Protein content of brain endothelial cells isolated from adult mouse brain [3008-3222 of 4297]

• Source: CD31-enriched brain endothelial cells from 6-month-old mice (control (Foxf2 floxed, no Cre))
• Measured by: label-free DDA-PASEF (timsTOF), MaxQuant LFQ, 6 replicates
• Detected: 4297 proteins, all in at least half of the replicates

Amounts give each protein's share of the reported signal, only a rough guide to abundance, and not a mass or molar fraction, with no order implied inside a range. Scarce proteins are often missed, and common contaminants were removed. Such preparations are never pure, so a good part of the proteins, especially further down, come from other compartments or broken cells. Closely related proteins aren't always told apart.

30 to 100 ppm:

| Gene | Protein name | Usual location |
| --- | --- | --- |
| Aamdc | Mth938 domain-containing protein | cytoplasm |
| Aass | Alpha-aminoadipic semialdehyde synthase, mitochondrial | mitochondrion |
| Abraxas2 | BRISC complex subunit Abraxas 2 | cytoplasm and nucleus |
| Acad10 | Acyl-CoA dehydrogenase family member 10 |  |
| Acad11 | Acyl-CoA dehydrogenase family member 11 | peroxisome and mitochondrion |
| Acp2 | Lysosomal acid phosphatase | lysosome |
| Adgrl4 | Adhesion G protein-coupled receptor L4 | cell membrane |
| Ago1 | Protein argonaute-1 | cytoplasm and p-body |
| Aip | AH receptor-interacting protein | cytoplasm |
| Akr1e2 | 1,5-anhydro-D-fructose reductase | cytoplasm |
| Alox5ap | Arachidonate 5-lipoxygenase-activating protein | nucleus and endoplasmic reticulum |
| Ampd2 | AMP deaminase 2 |  |
| Amt | Aminomethyltransferase, mitochondrial | mitochondrion |
| Ankrd13a | Ankyrin repeat domain-containing protein 13A | cell membrane and late endosome |
| Aplp2 | Amyloid beta precursor like protein 2 | cell membrane and nucleus |
| Arhgap31 | Rho GTPase-activating protein 31 | cell projection and lamellipodium |
| Arln | Sarcoplasmic/endoplasmic reticulum calcium ATPase regulator ARLN | endoplasmic reticulum |
| Atp7a | Copper-transporting ATPase 1 | Golgi and cell membrane |
| Atxn2 | Ataxin-2 | cytoplasm |
| Bst2 | Bone marrow stromal antigen 2 | Golgi and cell membrane |
| Bud31 | Protein BUD31 homolog | nucleus |
| Cadm1 | Cell adhesion molecule 1 | cell membrane and synaptic cell membrane |
| Calcrl | Calcitonin gene-related peptide type 1 receptor | cell membrane |
| Ccdc6 | Coiled-coil domain-containing protein 6 | cytoplasm and cytoskeleton |
| Celf1 | CUGBP Elav-like family member 1 | nucleus and cytoplasm |
| Chmp2b | Charged multivesicular body protein 2b | cytoplasm and cytosol |
| Clptm1l | Lipid scramblase CLPTM1L | endoplasmic reticulum |
| Cnot1 | CCR4-NOT transcription complex subunit 1 | cytoplasm and p-body |
| Cnrip1 | CB1 cannabinoid receptor-interacting protein 1 |  |
| Cntn1 | Contactin-1 | cell membrane |
| Colgalt1 | Procollagen galactosyltransferase 1 | endoplasmic reticulum |
| Cpsf1 | Cleavage and polyadenylation specificity factor subunit 1 | nucleus and nucleoplasm |
| Csnk1a1 | Casein kinase I isoform alpha | cytoplasm and cytoskeleton |
| Ctla2a | Protein CTLA-2-alpha | secreted |
| Ctps2 | CTP synthase 2 |  |
| Dap | Death-associated protein 1 |  |
| Ddx42 | ATP-dependent RNA helicase DDX42 | cytoplasm and nucleus |
| Dgat1 | Diacylglycerol O-acyltransferase 1 | endoplasmic reticulum |
| Dhdh | Trans-1,2-dihydrobenzene-1,2-diol dehydrogenase |  |
| Dhx38 | Pre-mRNA-splicing factor ATP-dependent RNA helicase PRP16 |  |
| Dnajc7 | DnaJ homolog subfamily C member 7 | cytoplasm and nucleus |
| Dnajc9 | DnaJ homolog subfamily C member 9 | nucleus and cytoplasm |
| Drap1 | Dr1-associated corepressor | nucleus |
| Drg2 | Developmentally-regulated GTP-binding protein 2 | nucleus and cytoplasm |
| Eif2b2 | Translation initiation factor eIF2B subunit beta | cytoplasm and cytosol |
| Eif5b | Eukaryotic translation initiation factor 5B | cytoplasm |
| Elmo1 | Engulfment and cell motility protein 1 | cytoplasm and cell membrane |
| Eloa | Elongin-A | nucleus |
| Epb41l1 | Band 4.1-like protein 1 | cytoplasm and cytoskeleton |
| Epb42 | Protein 4.2 | cell membrane and cytoplasm |
| Epha4 | Ephrin type-A receptor 4 | cell membrane and cell projection |
| Ephb4/Ephb3 | Ephrin type-B receptor 4 | cell membrane |
| Eps8 | Epidermal growth factor receptor kinase substrate 8 | cytoplasm and cell cortex |
| Erlin1 | Erlin-1 | endoplasmic reticulum |
| Exoc1 | Exocyst complex component 1 | midbody and midbody ring |
| Fam114a2 | Protein FAM114A2 |  |
| Fnta | Protein farnesyltransferase/geranylgeranyltransferase type-1 subunit alpha |  |
| Fto | Alpha-ketoglutarate-dependent dioxygenase FTO | nucleus and cytoplasm |
| Fuca1 | Tissue alpha-L-fucosidase | lysosome |
| Fut11 | GDP-fucose protein O-fucosyltransferase 4 | endoplasmic reticulum |
| Fxn | Frataxin, mitochondrial | mitochondrion and cytoplasm |
| Gab1 | GRB2-associated-binding protein 1 |  |
| Gatd1 | Glutamine amidotransferase-like class 1 domain-containing protein 1 | secreted and early endosome |
| Gdap1 | Ganglioside-induced differentiation-associated protein 1 | mitochondrion and cytoplasm |
| Gipc3 | PDZ domain-containing protein GIPC3 |  |
| Gla | Alpha-galactosidase A | lysosome |
| Golm1 | Golgi membrane protein 1 | Golgi |
| Gpcpd1 | Glycerophosphocholine phosphodiesterase GPCPD1 | cytoplasm and cytosol |
| Gpr107 | Protein GPR107 | cell membrane and Golgi |
| Gsk3a | Glycogen synthase kinase-3 alpha |  |
| Gulp1 | PTB domain-containing engulfment adapter protein 1 | cytoplasm |
| Hdac2 | Histone deacetylase 2 | nucleus and cytoplasm |
| Hint3 | Adenosine 5'-monophosphoramidase HINT3 | cytoplasm and nucleus |
| Hnmt | Histamine N-methyltransferase | cytoplasm |
| Irf2bp2 | Interferon regulatory factor 2-binding protein 2 | cytoplasm and nucleus |
| Isca1 | Iron-sulfur cluster assembly 1 homolog, mitochondrial | mitochondrion |
| Itfg1 | T-cell immunomodulatory protein | secreted and membrane |
| Itgb2 | Integrin beta-2 | cell membrane and membrane raft |
| Itpr2 | Inositol 1,4,5-trisphosphate-gated calcium channel ITPR2 | endoplasmic reticulum and cytoplasmic vesicle |
| Kif3a | Kinesin-like protein KIF3A | cytoplasm and cytoskeleton |
| Lama1 | Laminin subunit alpha-1 | secreted and extracellular space |
| Larp1 | La-related protein 1 | cytoplasm and cytoplasmic granule |
| Lemd3 | Inner nuclear membrane protein Man1 | nucleus |
| Lgals3 | Galectin-3 | cytoplasm and nucleus |
| Limd1 | LIM domain-containing protein 1 | cytoplasm and nucleus |
| Lmcd1 | LIM and cysteine-rich domains protein 1 | cytoplasm and nucleus |
| Lmf1 | Lipase maturation factor 1 | endoplasmic reticulum |
| Lmod1 | Leiomodin-1 | cytoplasm and myofibril |
| Lsm7 | U6 snRNA-associated Sm-like protein LSm7 | nucleus |
| Lyn | Tyrosine-protein kinase Lyn | cell membrane and nucleus |
| Mapk9 | Mitogen-activated protein kinase 9 | cytoplasm and nucleus |
| Mark2 | Serine/threonine-protein kinase MARK2 | cell membrane and lateral cell membrane |
| Mdp1 | Magnesium-dependent phosphatase 1 |  |
| Memo1 | Protein MEMO1 |  |
| Mical1 | [F-actin]-monooxygenase MICAL1 | cytoplasm and cytoskeleton |
| Micu1 | Calcium uptake protein 1, mitochondrial | mitochondrion |
| Mocs1 | Molybdenum cofactor biosynthesis protein 1 |  |
| Mrpl24 | Large ribosomal subunit protein uL24m | mitochondrion |
| Mrpl48 | Large ribosomal subunit protein mL48 | mitochondrion |
| Mrps11 | Small ribosomal subunit protein uS11m | mitochondrion |
| Mrps21 | Small ribosomal subunit protein bS21m | mitochondrion |
| Mrps26 | Small ribosomal subunit protein mS26 | mitochondrion |
| Mrps34 | Small ribosomal subunit protein mS34 | mitochondrion |
| Mrtfb | Myocardin-related transcription factor B | nucleus |
| Mtpap | Poly(A) RNA polymerase, mitochondrial | cytoplasm and mitochondrion |
| Naa15 | N-alpha-acetyltransferase 15, NatA auxiliary subunit | cytoplasm and nucleus |
| Ndufa4l2 | NADH dehydrogenase [ubiquinone] 1 alpha subcomplex subunit 4-like 2 |  |
| Nelfa | Negative elongation factor A | nucleus |
| Nfib | Nuclear factor 1 B-type | nucleus |
| Npc1 | NPC intracellular cholesterol transporter 1 | late endosome membrane and lysosome |
| Nudt3 | Diphosphoinositol polyphosphate phosphohydrolase 1 | cytoplasm and nucleus |
| Nup188 | Nucleoporin NUP188 | nucleus and nuclear pore complex |
| Oas1a | 2'-5'-oligoadenylate synthase 1A | cytoplasm and mitochondrion |
| Ogt | UDP-N-acetylglucosamine--peptide N-acetylglucosaminyltransferase 110 kDa subunit | cytoplasm and nucleus |
| Ormdl2 | ORM1-like protein 2 | endoplasmic reticulum |
| Osgep | tRNA N6-adenosine threonylcarbamoyltransferase | cytoplasm and nucleus |
| Pacs1 | Phosphofurin acidic cluster sorting protein 1 | Golgi |
| Pals2 | Protein PALS2 | membrane |
| Papss1 | Bifunctional 3'-phosphoadenosine 5'-phosphosulfate synthase 1 |  |
| Pars2 | Probable proline--tRNA ligase, mitochondrial | mitochondrion |
| Pawr | PRKC apoptosis WT1 regulator protein | cytoplasm and nucleus |
| Pcbp3 | Poly(rC)-binding protein 3 | cytoplasm |
| Pcsk1n | ProSAAS | secreted and Golgi |
| Pepd | Xaa-Pro dipeptidase |  |
| Piezo1 | Piezo-type mechanosensitive ion channel component 1 | endoplasmic reticulum and cell membrane |
| Pigk | GPI-anchor transamidase | endoplasmic reticulum |
| Pitpnc1 | Cytoplasmic phosphatidylinositol transfer protein 1 | cytoplasm and nucleus |
| Pitpnm1 | Membrane-associated phosphatidylinositol transfer protein 1 | cytoplasm and Golgi |
| Plek | Pleckstrin |  |
| Plgrkt | Plasminogen receptor (KT) | cell membrane |
| Pml | Protein PML | nucleus and nucleoplasm |
| Poldip2 | Polymerase delta-interacting protein 2 | mitochondrion and nucleus |
| Polr2c | DNA-directed RNA polymerase II subunit RPB3 | nucleus |
| Ppic | Peptidyl-prolyl cis-trans isomerase C | cytoplasm |
| Ppp1r11 | E3 ubiquitin-protein ligase PPP1R11 |  |
| Ppp2r5e | Serine/threonine-protein phosphatase 2A 56 kDa regulatory subunit epsilon isoform | cytoplasm |
| Prpsap2 | Phosphoribosyl pyrophosphate synthase-associated protein 2 |  |
| Psme3 | Proteasome activator complex subunit 3 | nucleus and cytoplasm |
| Ptcd3 | Small ribosomal subunit protein mS39 | mitochondrion |
| Ptpn23 | Tyrosine-protein phosphatase non-receptor type 23 | nucleus and cytoplasm |
| Pttg1ip | Pituitary tumor-transforming gene 1 protein-interacting protein | cell membrane and cytoplasm |
| Rab22a | Ras-related protein Rab-22A | endosome membrane and cell membrane |
| Rab23 | Ras-related protein Rab-23 | cell membrane and cytoplasm |
| Rab31 | Ras-related protein Rab-31 | early endosome and Golgi |
| Rab4a | Ras-related protein Rab-4A | membrane and cytoplasm |
| Rab9a | Ras-related protein Rab-9A | cell membrane and endoplasmic reticulum |
| Rabep1 | Rab GTPase-binding effector protein 1 | cytoplasm and early endosome |
| Rdh13 | Retinol dehydrogenase 13 | mitochondrion |
| Rela | Transcription factor p65 | nucleus and cytoplasm |
| Rps6ka3 | Ribosomal protein S6 kinase alpha-3 | nucleus and cytoplasm |
| Safb2 | Scaffold attachment factor B2 | cytoplasm and nucleus |
| Scaf4 | SR-related and CTD-associated factor 4 | nucleus |
| Scly | Selenocysteine lyase | cytoplasm and cytosol |
| Scpep1 | Retinoid-inducible serine carboxypeptidase | secreted |
| Sec11c | Signal peptidase complex catalytic subunit SEC11C | endoplasmic reticulum |
| Sec16a | Protein transport protein Sec16A | endoplasmic reticulum and Golgi |
| Selenos | Selenoprotein S | endoplasmic reticulum and cytoplasm |
| Setd7 | Histone-lysine N-methyltransferase SETD7 | nucleus and chromosome |
| Sgpp1 | Sphingosine-1-phosphate phosphatase 1 | endoplasmic reticulum and cell membrane |
| Skt | Sickle tail protein | cytoplasm and cytoskeleton |
| Slc27a4 | Long-chain fatty acid transport protein 4 | endoplasmic reticulum |
| Slc2a3 | Solute carrier family 2, facilitated glucose transporter member 3 | cell membrane and perikaryon |
| Slc30a9 | Proton-coupled zinc antiporter SLC30A9, mitochondrial | mitochondrion and nucleus |
| Smpd4 | Sphingomyelin phosphodiesterase 4 | endoplasmic reticulum and Golgi |
| Sms | Spermine synthase |  |
| Snca | Alpha-synuclein | cytoplasm and membrane |
| Snx12 | Sorting nexin-12 | membrane |
| Soat1 | Sterol O-acyltransferase 1 | endoplasmic reticulum |
| Sp100 | Nuclear autoantigen Sp-100 | nucleus and pml body |
| Spart | Spartin | cytoplasm and midbody |
| Sqstm1 | Sequestosome-1 | cytoplasmic vesicle and autophagosome |
| Srm | Spermidine synthase |  |
| Ssrp1 | FACT complex subunit SSRP1 | nucleus and chromosome |
| Strn4 | Striatin-4 | cytoplasm and membrane |
| Supv3l1 | ATP-dependent RNA helicase SUPV3L1, mitochondrial | nucleus and mitochondrion |
| Tacc1 | Transforming acidic coiled-coil-containing protein 1 | cytoplasm and nucleus |
| Tamm41 | Phosphatidate cytidylyltransferase, mitochondrial | mitochondrion |
| Tbl2 | Transducin beta-like protein 2 |  |
| Thoc7 | THO complex subunit 7 homolog | cytoplasm and nucleus |
| Timm22 | Mitochondrial import inner membrane translocase subunit Tim22 | mitochondrion |
| Tlr3 | Toll-like receptor 3 | endoplasmic reticulum and endosome membrane |
| Tm9sf1 | Transmembrane 9 superfamily member 1 | lysosome and cytoplasmic vesicle |
| Tmem245 | Transmembrane protein 245 | membrane |
| Tmem87a | Transmembrane protein 87A | cell membrane and Golgi |
| Tmem87b | Transmembrane protein 87B | Golgi |
| Tmsb15b2 | Thymosin beta |  |
| Tor1b | Torsin-1B | endoplasmic reticulum and nucleus |
| Tor3a | Torsin-3A | cytoplasm and endoplasmic reticulum |
| Tpk1 | Thiamine pyrophosphokinase 1 |  |
| Trappc5 | Trafficking protein particle complex subunit 5 | Golgi and endoplasmic reticulum |
| Triap1 | TP53-regulated inhibitor of apoptosis 1 | mitochondrion |
| Ttyh1 | Protein tweety homolog 1 | cell membrane |
| Uba6 | Ubiquitin-like modifier-activating enzyme 6 |  |
| Ubap2 | Ubiquitin-associated protein 2 | nucleus and chromosome |
| Ubfd1 | Ubiquitin domain-containing protein UBFD1 |  |
| Ubxn6 | UBX domain-containing protein 6 | cytoplasm and cytosol |
| Ufl1 | E3 UFM1-protein ligase 1 | endoplasmic reticulum and cytoplasm |
| Ufsp2 | Ufm1-specific protease 2 | endoplasmic reticulum and cytoplasm |
| Usp4 | Ubiquitin carboxyl-terminal hydrolase 4 | cytoplasm and nucleus |
| Vamp7 | Vesicle-associated membrane protein 7 | cytoplasmic vesicle and secretory vesicle membrane |
| Vps13a | Intermembrane lipid transfer protein VPS13A | mitochondrion and endoplasmic reticulum |
| Vps33a | Vacuolar protein sorting-associated protein 33A | cytoplasmic vesicle and late endosome membrane |
| Vps37b | Vacuolar protein sorting-associated protein 37B | late endosome membrane |
| Vti1a | Vesicle transport through interaction with t-SNAREs homolog 1A | Golgi |
| Vtn | Vitronectin | secreted and extracellular space |
| Wars2 | Tryptophan--tRNA ligase, mitochondrial | mitochondrion |
| Washc2 | WASH complex subunit 2 | early endosome membrane and cell membrane |
| Wdfy1 | WD repeat and FYVE domain-containing protein 1 | early endosome |
| Wdr13 | WD repeat-containing protein 13 | nucleus |
| Wdr18 | WD repeat-containing protein 18 | nucleus and nucleolus |
| Wdr54 | WD repeat-containing protein 54 | vesicle and cytoplasm |
| Wfs1 | Wolframin | endoplasmic reticulum and cytoplasmic vesicle |
| Yipf4 | Protein YIPF4 | Golgi |
| Znf655 | Zinc finger protein 655 | nucleus |
| Zranb2 | Zinc finger Ran-binding domain-containing protein 2 | nucleus |